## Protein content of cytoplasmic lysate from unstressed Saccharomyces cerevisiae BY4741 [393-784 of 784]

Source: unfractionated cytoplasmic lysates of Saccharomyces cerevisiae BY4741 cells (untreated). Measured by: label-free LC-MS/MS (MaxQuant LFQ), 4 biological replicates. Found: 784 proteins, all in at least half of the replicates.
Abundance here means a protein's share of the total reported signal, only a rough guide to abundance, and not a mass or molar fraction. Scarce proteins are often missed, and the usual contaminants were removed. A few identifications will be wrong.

PRE9: 150 ppm; NMD3: 150 ppm; NTF2: 150 ppm; PRO3: 150 ppm; RPL24B: 150 ppm; YDJ1: 150 ppm; PEP4: 150 ppm; TIF3: 140 ppm; LAT1: 140 ppm; SUI3: 140 ppm; URA6: 140 ppm; HOM3: 140 ppm; YMR027W: 140 ppm; GSP1: 140 ppm, found in 3 of 4; RVB1: 140 ppm; LAP3: 140 ppm; YPT1: 140 ppm; PGM2: 140 ppm; FSH1: 140 ppm; RPN6: 130 ppm; SAM4: 130 ppm.
RPT2: 130 ppm; ZPR1: 130 ppm; YDL086W: 130 ppm; SVF1: 130 ppm; RPN5: 130 ppm; SOD2: 130 ppm; SMT3: 130 ppm; NAP1: 120 ppm; GPH1: 120 ppm; EMI2: 120 ppm; HIS5: 120 ppm; GET3: 120 ppm; RIO1: 120 ppm, found in 3 of 4; TUF1: 120 ppm; SBP1: 120 ppm; GSH2: 120 ppm; SFA1: 120 ppm; KRE33: 120 ppm; LYS12: 120 ppm; PRS3: 120 ppm, found in 3 of 4; YMR178W: 120 ppm, found in 3 of 4.
AAH1: 120 ppm; TRX1: 120 ppm; PHO13: 120 ppm; SGT2: 110 ppm; TPA1: 110 ppm; RPN11: 110 ppm; SEC31: 110 ppm; LPD1: 110 ppm; TIF4631: 110 ppm; PRE10: 110 ppm; RPL17B: 110 ppm, found in 3 of 4; HAM1: 110 ppm; APE1: 110 ppm; IKI3: 110 ppm; FUM1: 110 ppm; CPA1: 110 ppm; PYC2: 110 ppm; PYC1: 110 ppm; HNT1: 110 ppm; DPH5: 110 ppm; RBG1: 100 ppm.
RPL33B: 100 ppm; PRD1: 100 ppm; RKI1: 100 ppm; SEC13: 100 ppm; PYP1: 100 ppm; HMF1: 100 ppm; PRE8: 100 ppm; ETR1: 100 ppm; MAP2: 100 ppm; RPN9: 100 ppm; CAR1: 100 ppm; DCS1: 100 ppm; VMA8: 99 ppm; NMA111: 99 ppm; RPL7A: 99 ppm, found in 3 of 4; PST2: 98 ppm; YBL036C: 98 ppm; DHH1: 98 ppm; MTC1: 98 ppm; RPT3: 97 ppm; UBP6: 97 ppm.
UGA1: 97 ppm; RRB1: 96 ppm; YRB1: 95 ppm; MCK1: 95 ppm; RPT4: 95 ppm; GLC7: 95 ppm; YOL098C: 95 ppm; YOL057W: 94 ppm; REE1: 94 ppm; RPP1A: 94 ppm, found in 2 of 4; PAN5: 93 ppm; PTC2: 92 ppm; RPC40: 92 ppm; PUP3: 92 ppm; PRE7: 92 ppm; PHO3: 91 ppm; ELP2: 91 ppm; ASP1: 90 ppm; DBP5: 87 ppm; MTD1: 87 ppm; CPS1: 87 ppm.
RPL26B: 86 ppm; RPS29B: 86 ppm; PRE3: 86 ppm; TRM8: 86 ppm; NOG1: 85 ppm; NPL3: 85 ppm; GCV1: 85 ppm; TMA108: 85 ppm; PUS1: 84 ppm; ARC19: 84 ppm; MYO2: 84 ppm; EMW1: 83 ppm; SQT1: 81 ppm; RDI1: 81 ppm, found in 3 of 4; LHP1: 81 ppm; SFB3: 81 ppm; COR1: 80 ppm; MKT1: 80 ppm; PSE1: 80 ppm; SIS1: 80 ppm; RPN7: 79 ppm.
PRE1: 78 ppm; FAA1: 78 ppm; CCS1: 78 ppm, found in 3 of 4; TPS3: 78 ppm; ARF2: 76 ppm, found in 3 of 4; LAP2: 76 ppm; EGD1: 76 ppm, found in 3 of 4; RPN10: 76 ppm; YPT31/YPT32: 76 ppm; YIP3: 75 ppm; KEL3: 75 ppm; PUS7: 75 ppm; CAR2: 73 ppm; ALD5: 72 ppm; HEM2: 72 ppm; SFM1: 72 ppm; ACB1: 72 ppm; TIF6: 71 ppm; VMA6: 71 ppm; PWP1: 70 ppm; RPS29A: 70 ppm, found in 3 of 4.
GCV3: 69 ppm; TUB1: 69 ppm, found in 3 of 4; MDH1: 68 ppm; SEC7: 68 ppm; HCH1: 68 ppm; MAP1: 68 ppm, found in 3 of 4; FAA4: 67 ppm; RVB2: 66 ppm; QCR2: 66 ppm; BDH1: 65 ppm; HEM13: 65 ppm; NUG1: 65 ppm; QNS1: 64 ppm; AMD1: 64 ppm; GCN20: 64 ppm; CBF5: 62 ppm; LEU9: 62 ppm; ARO3: 62 ppm; CSE1: 62 ppm; YRA1: 62 ppm; HCR1: 61 ppm, found in 3 of 4.
NTH1: 61 ppm; SRV2: 59 ppm; HEM1: 59 ppm, found in 3 of 4; VMA4: 59 ppm, found in 2 of 4; NIT3: 59 ppm; RFA1: 59 ppm; AHA1: 59 ppm; ABP140: 58 ppm; LSC1: 58 ppm; SRP1: 56 ppm; PCM1: 55 ppm; CAF16: 55 ppm; HHF1: 55 ppm; ECM33: 55 ppm, found in 3 of 4; LSG1: 55 ppm; PUP1: 54 ppm; GRE2: 54 ppm; MRT4: 54 ppm; TUM1: 54 ppm; CDC3: 54 ppm, found in 3 of 4; BFR1: 53 ppm.
LYS21: 53 ppm; KAP95: 53 ppm; RPN8: 52 ppm, found in 3 of 4; HEK2: 52 ppm; PTC3: 52 ppm; RRP5: 51 ppm; SPE1: 51 ppm; RPL21B: 51 ppm, found in 3 of 4; QRI1: 51 ppm; GPP2: 51 ppm, found in 3 of 4; SPT6: 51 ppm; HMT1: 50 ppm, found in 3 of 4; RPB8: 50 ppm; RPS21B: 50 ppm; NOP56: 50 ppm; CPR3: 49 ppm; YKT6: 49 ppm; GCD6: 49 ppm; LSP1: 49 ppm; CWH41: 48 ppm; KGD1: 48 ppm.
ARO7: 47 ppm; SBA1: 47 ppm; TUP1: 46 ppm, found in 3 of 4; TRM3: 46 ppm; SKI3: 46 ppm; GPD2: 46 ppm; TOM1: 46 ppm; IMD2: 45 ppm; ACO2: 45 ppm; KAP104: 45 ppm; HAS1: 44 ppm; ARL1: 44 ppm, found in 3 of 4; DOA1: 44 ppm; KRE2: 43 ppm; ECM29: 43 ppm; NOP7: 43 ppm; RPL22B: 43 ppm; YKR018C: 43 ppm; ELP3: 43 ppm; RQC2: 43 ppm; AIM9: 43 ppm.
TRM82: 42 ppm; SHP1: 42 ppm; TSR1: 42 ppm; NSR1: 42 ppm; RAD23: 41 ppm; RPL26A: 41 ppm, found in 2 of 4; CPR5: 41 ppm, found in 3 of 4; CRN1: 41 ppm; RPL4A: 40 ppm; POR1: 39 ppm; ARI1: 39 ppm; RPL21A: 38 ppm, found in 3 of 4; ARC18: 38 ppm; RPN12: 38 ppm, found in 3 of 4; HTB2/HTB1: 37 ppm; MET7: 37 ppm; CAB2: 37 ppm; POB3: 37 ppm; RPL37A: 37 ppm, found in 3 of 4; FCY1: 36 ppm, found in 3 of 4; STO1: 36 ppm, found in 3 of 4.
ARG7: 35 ppm; MET13: 35 ppm; TPD3: 35 ppm, found in 3 of 4; DOM34: 35 ppm; VPH1: 35 ppm; LYS4: 34 ppm; RTN1: 34 ppm, found in 3 of 4; DOG1/DOG2: 34 ppm; HXT3: 33 ppm; MDM20: 33 ppm; SPT5: 33 ppm; FOL2: 33 ppm, found in 3 of 4; RBG2: 33 ppm; AKR1: 32 ppm; MBF1: 32 ppm; FPR2: 32 ppm; MDH3: 32 ppm; TIF11: 32 ppm, found in 2 of 4; PHO88: 32 ppm; ENP1: 32 ppm; RRP12: 32 ppm, found in 3 of 4.
NPA3: 31 ppm; ARD1: 31 ppm; RPL36B: 31 ppm, found in 2 of 4; NOG2: 31 ppm; HBS1: 30 ppm; HYR1: 30 ppm; NOP1: 30 ppm; DDR48: 30 ppm, found in 3 of 4; PRP43: 29 ppm; SER2: 29 ppm, found in 3 of 4; YPT7: 29 ppm; ADH4: 29 ppm, found in 2 of 4; PAN6: 28 ppm, found in 2 of 4; SRP68: 27 ppm; MTR4: 27 ppm, found in 2 of 4; ERB1: 27 ppm; RPL42B/RPL42A: 27 ppm; CDC39: 27 ppm; SFH5: 27 ppm, found in 3 of 4; KTR1: 26 ppm; SNF4: 26 ppm.
NAN1: 26 ppm; SEC28: 25 ppm, found in 2 of 4; KRE6: 25 ppm, found in 3 of 4; GPX2: 25 ppm, found in 2 of 4; CCP1: 25 ppm, found in 3 of 4; DPM1: 25 ppm; GAD1: 25 ppm; TPM1: 25 ppm, found in 2 of 4; CDC37: 24 ppm; DIM1: 24 ppm; NOP2: 24 ppm, found in 3 of 4; GDA1: 24 ppm; RSP5: 24 ppm; RIM1: 24 ppm; BAT2: 24 ppm, found in 2 of 4; IRC24: 23 ppm, found in 3 of 4; MNN5: 23 ppm, found in 3 of 4; YJL055W: 23 ppm, found in 2 of 4; MRN1: 23 ppm, found in 3 of 4; RIX7: 22 ppm, found in 3 of 4; SER33: 22 ppm, found in 2 of 4.
YGR210C: 22 ppm, found in 2 of 4; PPX1: 22 ppm, found in 2 of 4; OXP1: 22 ppm; RLP7: 22 ppm, found in 3 of 4; SMI1: 22 ppm; ASF1: 21 ppm, found in 3 of 4; MNN11: 21 ppm; PPT1: 21 ppm, found in 3 of 4; ERG12: 20 ppm, found in 3 of 4; RPB5: 20 ppm, found in 3 of 4; MRS6: 20 ppm, found in 3 of 4; SSH1: 20 ppm; SAR1: 20 ppm, found in 2 of 4; MYO5: 20 ppm, found in 2 of 4; NCP1: 19 ppm; ECM14: 19 ppm, found in 2 of 4; STE23: 19 ppm, found in 3 of 4; LSM12: 19 ppm, found in 3 of 4; MEU1: 19 ppm, found in 2 of 4; YSA1: 19 ppm, found in 2 of 4; RPN13: 18 ppm.
YHI9: 18 ppm, found in 2 of 4; DBP3: 18 ppm, found in 3 of 4; DUT1: 18 ppm, found in 2 of 4; NAT5: 18 ppm, found in 3 of 4; PNO1: 18 ppm, found in 3 of 4; RPS21A: 18 ppm, found in 2 of 4; BCP1: 18 ppm, found in 3 of 4; VPS21: 18 ppm, found in 3 of 4; MET22: 17 ppm, found in 2 of 4; FMP41: 17 ppm, found in 2 of 4; SKI2: 17 ppm, found in 2 of 4; ERG8: 17 ppm, found in 2 of 4; NMT1: 17 ppm, found in 2 of 4; BCY1: 16 ppm, found in 2 of 4; PPH22: 16 ppm, found in 2 of 4; SEC17: 16 ppm, found in 3 of 4; CHS5: 15 ppm, found in 2 of 4; RPL36A: 15 ppm, found in 2 of 4; IPI3: 15 ppm, found in 2 of 4; KGD2: 15 ppm, found in 2 of 4; CIC1: 14 ppm, found in 3 of 4.
YFR006W: 14 ppm, found in 3 of 4; TMA64: 14 ppm, found in 2 of 4; RIX1: 14 ppm, found in 2 of 4; SDA1: 13 ppm, found in 2 of 4; PBP1: 13 ppm, found in 2 of 4; HOG1: 13 ppm, found in 2 of 4; YPR148C: 13 ppm, found in 3 of 4; SLA2: 12 ppm, found in 2 of 4; HSP10: 12 ppm, found in 2 of 4; RPL31B: 12 ppm, found in 2 of 4; UBP3: 12 ppm, found in 3 of 4; KTR3: 11 ppm, found in 3 of 4; BNA7: 11 ppm, found in 2 of 4; RPL7B: 11 ppm, found in 2 of 4; YJL068C: 11 ppm, found in 2 of 4; HSP12: 10 ppm, found in 3 of 4; RPL39: 10 ppm, found in 2 of 4; SDS22: 10 ppm, found in 2 of 4; EMP47: 10 ppm, found in 2 of 4; RPA49: 9.8 ppm, found in 2 of 4; RAT1: 9.6 ppm, found in 2 of 4.
MDH2: 8.6 ppm, found in 2 of 4; LSM4: 8.3 ppm, found in 2 of 4; GCS1: 8.3 ppm, found in 2 of 4; PUF6: 7.8 ppm, found in 2 of 4; ARG3: 7.7 ppm, found in 2 of 4; SPF1: 7.7 ppm, found in 2 of 4; VPS74: 7.7 ppm, found in 2 of 4; NSA1: 7.7 ppm, found in 2 of 4; GGA2: 7.5 ppm, found in 2 of 4; BNA1: 6.4 ppm, found in 2 of 4; EMG1: 5.9 ppm, found in 2 of 4; PTM1: 5.7 ppm, found in 2 of 4; ALB1: 4.1 ppm, found in 2 of 4; RPF2: 3.5 ppm, found in 2 of 4.